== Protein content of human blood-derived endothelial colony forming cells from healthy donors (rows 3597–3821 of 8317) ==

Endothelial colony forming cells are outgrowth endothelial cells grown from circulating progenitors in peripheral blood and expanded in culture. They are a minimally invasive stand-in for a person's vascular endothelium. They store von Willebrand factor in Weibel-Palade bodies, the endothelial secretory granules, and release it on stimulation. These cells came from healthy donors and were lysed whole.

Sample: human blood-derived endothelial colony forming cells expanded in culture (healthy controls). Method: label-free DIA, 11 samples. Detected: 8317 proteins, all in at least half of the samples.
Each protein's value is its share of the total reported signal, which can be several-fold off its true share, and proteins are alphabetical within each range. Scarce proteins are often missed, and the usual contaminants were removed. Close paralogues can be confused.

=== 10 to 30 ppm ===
Aladin (AAAS) [Q9NRG9]
Abl interactor 2 (ABI2) [Q9NYB9]
Acyl-coenzyme A thioesterase 1 (ACOT1) [Q86TX2]
Peroxisomal acyl-coenzyme A oxidase 1 (ACOX1) [Q15067]
Aminoacylase-1 (ACY1) [Q03154]
Acylphosphatase-1 (ACYP1) [P07311]
A disintegrin and metalloproteinase with thrombospondin motifs 7 (ADAMTS7) [Q9UKP4]
2-aminoethanethiol dioxygenase (ADO) [Q96SZ5]
Arf-GAP domain and FG repeat-containing protein 2 (AGFG2) [O95081]
Protein argonaute-1 (AGO1) [Q9UL18]
1-acyl-sn-glycerol-3-phosphate acyltransferase beta (AGPAT2) [O15120]
A-kinase anchor protein 9 (AKAP9) [Q99996]
Anaphase-promoting complex subunit 4 (ANAPC4) [Q9UJX5]
Ankyrin repeat domain-containing protein 17 (ANKRD17) [O75179]
Armadillo repeat-containing X-linked protein 1 (ARMCX1) [Q9P291]
Ecto-ADP-ribosyltransferase 4 (ART4) [Q93070]
Isoaspartyl peptidase/L-asparaginase (ASRGL1) [Q7L266]
Atlastin-2 (ATL2) [Q8NHH9]
V-type proton ATPase subunit D (ATP6V1D) [Q9Y5K8]
Galactosylgalactosylxylosylprotein 3-beta-glucuronosyltransferase 3 (B3GAT3) [O94766]
Biogenesis of lysosome-related organelles complex 1 subunit 1 (BLOC1S1) [P78537]
UPF0449 protein C19orf25 (C19orf25) [Q9UFG5]
Caspase-10 (CASP10) [Q92851]
Coiled-coil and C2 domain-containing protein 1A (CC2D1A) [Q6P1N0]
Coiled-coil domain-containing protein 9 (CCDC9) [Q9Y3X0]
Translation initiation factor eIF2 assembly protein (CDC123) [O75794]
Cell division cycle protein 16 homolog (CDC16) [Q13042]
Cell division cycle protein 23 homolog (CDC23) [Q9UJX2]
Ubiquitin-conjugating enzyme E2 R1 (CDC34) [P49427]
Cyclin-dependent kinase 4 (CDK4) [P11802]
Complement factor H (CFH) [P08603]
Probable cytosolic iron-sulfur protein assembly protein CIAO1 (CIAO1) [O76071]
CLIP-associating protein 1 (CLASP1) [Q7Z460]
CKLF-like MARVEL transmembrane domain-containing protein 6 (CMTM6) [Q9NX76]
Contactin-associated protein-like 3B (CNTNAP3B/CNTNAP3) [Q96NU0]
Cytochrome c oxidase assembly factor 4 homolog, mitochondrial (COA4) [Q9NYJ1]
Collagen alpha-2(V) chain (COL5A2) [P05997]
COMM domain-containing protein 4 (COMMD4) [Q9H0A8]
Protein cereblon (CRBN) [Q96SW2]
Cyclic AMP-responsive element-binding protein 1 (CREB1) [P16220]
Casein kinase I isoform delta (CSNK1D/CSNK1E) [P48730]
Cleavage stimulation factor subunit 1 (CSTF1) [Q05048]
Cleavage stimulation factor subunit 2 tau variant (CSTF2T) [Q9H0L4]
Cullin-4A (CUL4A) [Q13619]
Cytochrome P450 20A1 (CYP20A1) [Q6UW02]
Death-associated protein kinase 1 (DAPK1) [P53355]
DDB1- and CUL4-associated factor 13 (DCAF13) [Q9NV06]
Dynactin subunit 5 (DCTN5) [Q9BTE1]
DCN1-like protein 5 (DCUN1D5) [Q9BTE7]
ATP-dependent RNA helicase DDX24 (DDX24) [Q9GZR7]
DIS3-like exonuclease 2 (DIS3L2) [Q8IYB7]
Dickkopf-related protein 3 (DKK3) [Q9UBP4]
Disks large-associated protein 4 (DLGAP4) [Q9Y2H0]
Deoxyribonuclease-1-like 1 (DNASE1L1) [P49184]
Dedicator of cytokinesis protein 5 (DOCK5) [Q9H7D0]
Zinc finger protein ubi-d4 (DPF2) [Q92785]
Endosome/lysosome-associated apoptosis and autophagy regulator family member 2 (ELAPOR2) [A8MWY0]
Elongator complex protein 3 (ELP3) [Q9H9T3]
Endonuclease G, mitochondrial (ENDOG) [Q14249]
General transcription and DNA repair factor IIH helicase subunit XPD (ERCC2) [P18074]
Exosome complex component 10 (EXOSC10) [Q01780]
Protein FAM43A (FAM43A) [Q8N2R8]
F-BAR domain only protein 2 (FCHO2) [Q0JRZ9]
Ferrochelatase, mitochondrial (FECH) [P22830]
FYVE, RhoGEF and PH domain-containing protein 1 (FGD1) [P98174]
Fibronectin type-III domain-containing protein 3A (FNDC3A) [Q9Y2H6]
Protein FRG1 (FRG1) [Q14331]
FERM domain-containing protein 6 (FRMD6) [Q96NE9]
UAP56-interacting factor (FYTTD1) [Q96QD9]
Frizzled-6 (FZD6) [O60353]
Glutamate--cysteine ligase catalytic subunit (GCLC) [P48506]
Guided entry of tail-anchored proteins factor 1 (GET1) [O00258]
GMP reductase 1 (GMPR) [P36959]
Guanine nucleotide-binding protein G(i) subunit alpha-1 (GNAI1) [P63096]
Glucosamine-6-phosphate deaminase 2 (GNPDA2) [Q8TDQ7]
Golgi integral membrane protein 4 (GOLIM4) [O00461]
G-protein coupled receptor family C group 5 member B (GPRC5B) [Q9NZH0]
Protein Aster-C (GRAMD1C) [Q8IYS0]
General transcription factor IIF subunit 2 (GTF2F2) [P13984]
General transcription factor 3C polypeptide 5 (GTF3C5) [Q9Y5Q8]
HCLS1-associated protein X-1 (HAX1) [O00165]
Haloacid dehalogenase-like hydrolase domain-containing protein 2 (HDHD2) [Q9H0R4]
HEAT repeat-containing protein 3 (HEATR3) [Q7Z4Q2]
Heparan sulfate 2-O-sulfotransferase 1 (HS2ST1) [Q7LGA3]
Inactive hydroxysteroid dehydrogenase-like protein 1 (HSDL1) [Q3SXM5]
Heat shock protein beta-8 (HSPB8) [Q9UJY1]
Huntingtin-interacting protein K (HYPK) [Q9NX55]
Integrin-linked kinase-associated serine/threonine phosphatase 2C (ILKAP) [Q9H0C8]
Integrator complex subunit 1 (INTS1) [Q8N201]
Interleukin-1 receptor-associated kinase 4 (IRAK4) [Q9NWZ3]
Iron-responsive element-binding protein 2 (IREB2) [P48200]
Interferon regulatory factor 3 (IRF3) [Q14653]
Protein jagunal homolog 1 (JAGN1) [Q8N5M9]
Kinase D-interacting substrate of 220 kDa (KIDINS220) [Q9ULH0]
EKC/KEOPS complex subunit LAGE3 (LAGE3) [Q14657]
La-related protein 4B (LARP4B) [Q92615]
La-related protein 7 (LARP7) [Q4G0J3]
Protein lin-54 homolog (LIN54) [Q6MZP7]
LIM and cysteine-rich domains protein 1 (LMCD1) [Q9NZU5]
Lysophosphatidylcholine acyltransferase 1 (LPCAT1) [Q8NF37]
Large subunit GTPase 1 homolog (LSG1) [Q9H089]
Lymphocyte antigen 75 (LY75) [O60449]
Microtubule-associated protein 2 (MAP2) [P11137]
Dual specificity mitogen-activated protein kinase kinase 6 (MAP2K6) [P52564]
MAP kinase-activated protein kinase 2 (MAPKAPK2) [P49137]
Methionine--tRNA ligase, mitochondrial (MARS2) [Q96GW9]
Protein max (MAX) [P61244]
DNA replication licensing factor MCM2 (MCM2) [P49736]
DNA replication licensing factor MCM4 (MCM4) [P33991]
DNA replication licensing factor MCM6 (MCM6) [Q14566]
NADP-dependent malic enzyme, mitochondrial (ME3) [Q16798]
Microfibrillar-associated protein 1 (MFAP1) [P55081]
Mitochondrial fission factor (MFF) [Q9GZY8]
Monoglyceride lipase (MGLL) [Q99685]
[F-actin]-monooxygenase MICAL1 (MICAL1) [Q8TDZ2]
E3 ubiquitin-protein ligase makorin-2 (MKRN2) [Q9H000]
MOB kinase activator 2 (MOB2) [Q70IA6]
Large ribosomal subunit protein mL53 (MRPL53) [Q96EL3]
Cytochrome c oxidase subunit 1 (MT-CO1) [P00395]
Mitochondrial amidoxime reducing component 2 (MTARC2) [Q969Z3]
Myotubularin-related protein 10 (MTMR10) [Q9NXD2]
Myeloid differentiation primary response protein MyD88 (MYD88) [Q99836]
Myosin light chain 6B (MYL6B) [P14649]
Unconventional myosin-IXb (MYO9B) [Q13459]
Nucleus accumbens-associated protein 1 (NACC1) [Q96RE7]
Arylamine N-acetyltransferase 1 (NAT1) [P18440]
Neuron navigator 1 (NAV1) [Q8NEY1]
Cytoplasmic protein NCK2 (NCK2) [O43639]
Nuclear receptor coactivator 1 (NCOA1) [Q15788]
NADH dehydrogenase [ubiquinone] 1 beta subcomplex subunit 1 (NDUFB1) [O75438]
NADH dehydrogenase [ubiquinone] 1 beta subcomplex subunit 5, mitochondrial (NDUFB5) [O43674]
Adaptin ear-binding coat-associated protein 1 (NECAP1) [Q8NC96]
Serine/threonine-protein kinase Nek9 (NEK9) [Q8TD19]
Nuclear factor NF-kappa-B p100 subunit (NFKB2) [Q00653]
Cysteine desulfurase (NFS1) [Q9Y697]
N-myc-interactor (NMI) [Q13287]
Nicotinamide riboside kinase 1 (NMRK1) [Q9NWW6]
Ribosyldihydronicotinamide dehydrogenase [quinone] (NQO2) [P16083]
Osteopetrosis-associated transmembrane protein 1 (OSTM1) [Q86WC4]
Proteasomal ATPase-associated factor 1 (PAAF1) [Q9BRP4]
Protein PALS1 (PALS1) [Q8N3R9]
4'-phosphopantetheine phosphatase (PANK4) [Q9NVE7]
Poly(A) polymerase alpha (PAPOLA) [P51003]
Beta-parvin (PARVB) [Q9HBI1]
Sister chromatid cohesion protein PDS5 homolog B (PDS5B) [Q9NTI5]
Protein pelota homolog (PELO) [Q9BRX2]
Phosphorylated adapter RNA export protein (PHAX) [Q9H814]
GPI-anchor transamidase component PIGS (PIGS) [Q96S52]
Phosphatidylinositol 3-kinase regulatory subunit alpha (PIK3R1) [P27986]
Phospholipase D1 (PLD1) [Q13393]
Perilipin-2 (PLIN2) [Q99541]
Amidophosphoribosyltransferase (PPAT) [Q06203]
Pancreatic progenitor cell differentiation and proliferation factor (PPDPF) [Q9H3Y8]
Protoporphyrinogen oxidase (PPOX) [P50336]
Protein phosphatase inhibitor 2 (PPP1R2) [P41236]
Serine/threonine-protein phosphatase 4 regulatory subunit 2 (PPP4R2) [Q9NY27]
Inactive tyrosine-protein kinase PRAG1 (PRAG1) [Q86YV5]
5'-AMP-activated protein kinase subunit gamma-1 (PRKAG1) [P54619]
Serine/threonine-protein kinase PRP4 homolog (PRP4K) [Q13523]
Protein tyrosine phosphatase type IVA 1 (PTP4A1) [Q93096]
Pyridine nucleotide-disulfide oxidoreductase domain-containing protein 2 (PYROXD2) [Q8N2H3]
Ras-related protein Rab-12 (RAB12) [Q6IQ22]
Ras-related protein Rab-9A (RAB9A) [P51151]
Rab GTPase-activating protein 1 (RABGAP1) [Q9Y3P9]
Rab-like protein 3 (RABL3) [Q5HYI8]
Ras guanyl-releasing protein 3 (RASGRP3) [Q8IV61]
RNA binding protein fox-1 homolog 2 (RBFOX2) [O43251]
RNA-binding protein 27 (RBM27) [Q9P2N5]
Retinol dehydrogenase 13 (RDH13) [Q8NBN7]
Mitochondrial Rho GTPase 1 (RHOT1) [Q8IXI2]
Ribosomal protein uL30-like (RPL7L1) [Q6DKI1]
Regulation of nuclear pre-mRNA domain-containing protein 1A (RPRD1A) [Q96P16]
Replication termination factor 2 (RTF2) [Q9BY42]
SAM and SH3 domain-containing protein 1 (SASH1) [O94885]
Secretory carrier-associated membrane protein 2 (SCAMP2) [O15127]
Nucleoporin SEH1 (SEH1L) [Q96EE3]
Protein sel-1 homolog 1 (SEL1L) [Q9UBV2]
Protein adenylyltransferase SelO, mitochondrial (SELENOO) [Q9BVL4]
Solute carrier family 12 member 4 (SLC12A4) [Q9UP95]
Solute carrier family 2, facilitated glucose transporter member 1 (SLC2A1) [P11166]
SWI/SNF complex subunit SMARCC1 (SMARCC1) [Q92922]
Nonsense-mediated mRNA decay factor SMG9 (SMG9) [Q9H0W8]
Survival of motor neuron-related-splicing factor 30 (SMNDC1) [O75940]
Histone-lysine N-methyltransferase SMYD3 (SMYD3) [Q9H7B4]
Sorting nexin-18 (SNX18) [Q96RF0]
Signal transducer and activator of transcription 2 (STAT2) [P52630]
Spermatid perinuclear RNA-binding protein (STRBP) [Q96SI9]
Syntaxin-6 (STX6) [O43752]
Small vasohibin-binding protein (SVBP) [Q8N300]
Serine/threonine-protein kinase TAO3 (TAOK3) [Q9H2K8]
Antigen peptide transporter 2 (TAP2) [Q03519]
Transcription elongation factor A protein-like 3 (TCEAL3) [Q969E4]
Transforming growth factor beta-1-induced transcript 1 protein (TGFB1I1) [O43294]
Transforming growth factor-beta receptor-associated protein 1 (TGFBRAP1) [Q8WUH2]
THO complex subunit 6 (THOC6) [Q86W42]
Transmembrane and coiled-coil domain protein 3 (TMCC3) [Q9ULS5]
Transmembrane protein 106B (TMEM106B) [Q9NUM4]
Transmembrane protein 87A (TMEM87A) [Q8NBN3]
Transportin-3 (TNPO3) [Q9Y5L0]
Tumor necrosis factor receptor type 1-associated DEATH domain protein (TRADD) [Q15628]
Trafficking protein particle complex subunit 8 (TRAPPC8) [Q9Y2L5]
TSC22 domain family protein 4 (TSC22D4) [Q9Y3Q8]
Translin-associated protein X (TSNAX) [Q99598]
Tetraspanin-18 (TSPAN18) [Q96SJ8]
Tetraspanin-6 (TSPAN6) [O43657]
Ubiquitin-associated protein 1 (UBAP1) [Q9NZ09]
Ubiquitin-conjugating enzyme E2 A (UBE2A) [P49459]
E3 ubiquitin-protein ligase UBR5 (UBR5) [O95071]
Ubiquitin carboxyl-terminal hydrolase 47 (USP47) [Q96K76]
Ubiquitin carboxyl-terminal hydrolase 8 (USP8) [P40818]
U3 small nucleolar RNA-associated protein 18 homolog (UTP18) [Q9Y5J1]
U3 small nucleolar RNA-associated protein 4 homolog (UTP4) [Q969X6]
Vesicle-associated membrane protein 8 (VAMP8) [Q9BV40]
Spermatogenesis-defective protein 39 homolog (VIPAS39) [Q9H9C1]
Vacuole membrane protein 1 (VMP1) [Q96GC9]
WD repeat and FYVE domain-containing protein 3 (WDFY3) [Q8IZQ1]
WD repeat-containing protein 43 (WDR43) [Q15061]
WD repeat-containing protein 46 (WDR46) [O15213]
Pre-mRNA-splicing factor SYF1 (XAB2) [Q9HCS7]
Protein YIF1A (YIF1A) [O95070]
Protein YIPF4 (YIPF4) [Q9BSR8]
YTH domain-containing protein 1 (YTHDC1) [Q96MU7]
Zinc finger CCCH domain-containing protein 14 (ZC3H14) [Q6PJT7]
Zinc finger C3H1 domain-containing protein (ZFC3H1) [O60293]
Zinc finger MYM-type protein 4 (ZMYM4) [Q5VZL5]